sufB2 (SufB domain protein) in Haloferax volcanii

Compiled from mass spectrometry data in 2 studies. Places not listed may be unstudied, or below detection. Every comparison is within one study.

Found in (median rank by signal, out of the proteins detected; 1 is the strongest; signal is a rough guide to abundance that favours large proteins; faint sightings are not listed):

  cultured cells — no. 91 of 2200 (1 study)

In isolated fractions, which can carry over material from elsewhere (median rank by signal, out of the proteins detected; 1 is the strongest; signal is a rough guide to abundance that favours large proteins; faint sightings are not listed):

  cultured cells, soluble fraction — no. 32 of 2200 (1 study)
  cultured cells, membranes — no. 130 of 2200 (1 study)